# iolD – 3D-(3,5/4)-trihydroxycyclohexane-1,2-dione hydrolase, Bacillus subtilis [P42415]

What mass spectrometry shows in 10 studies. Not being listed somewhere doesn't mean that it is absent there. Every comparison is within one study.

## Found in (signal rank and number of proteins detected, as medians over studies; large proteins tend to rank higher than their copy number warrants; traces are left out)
- spores; no. 580 of 1500 (2 studies, 380 to 780)
- cultured cells; no. 630 of 1700 (5 studies, 99 to 1100)
- spores and germinating cells; no. 910 of 1500 (1 study)
- pellicle biofilm; no. 1200 of 2500 (1 study)

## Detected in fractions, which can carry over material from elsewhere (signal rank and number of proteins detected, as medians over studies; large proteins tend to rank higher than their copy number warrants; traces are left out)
- cultured cells, cytosol; no. 37 of 800 (1 study)

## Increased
- transition phase vs late exponential phase, wild type — Bacillus subtilis 168 cells grown in LB — 3x (n=4)

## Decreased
- 20 h vs 8 h of biofilm growth — pellicle biofilm of Bacillus subtilis NCIB 3610 — 4.2x (n=3)
- 32 h vs 8 h of biofilm growth — pellicle biofilm of Bacillus subtilis NCIB 3610 — 3.1x (n=3)